RPS25 40S ribosomal protein S25 in Gallus gallus

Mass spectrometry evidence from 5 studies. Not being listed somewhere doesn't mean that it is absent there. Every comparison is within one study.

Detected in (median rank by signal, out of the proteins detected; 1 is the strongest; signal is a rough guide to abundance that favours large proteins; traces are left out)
* midbrain — #61 of 5800 (1 study)
* DT40 cells — #77 of 6100 (1 study)
* chondrogenic micromass culture — #82 of 5900 (1 study)
* liver — #140 of 1200 (1 study)
* skeletal muscle — #200 of 1000 (1 study)
* bursa of Fabricius (Gallus gallus with Reticuloendotheliosis virus) — #1700 of 5600 (1 study)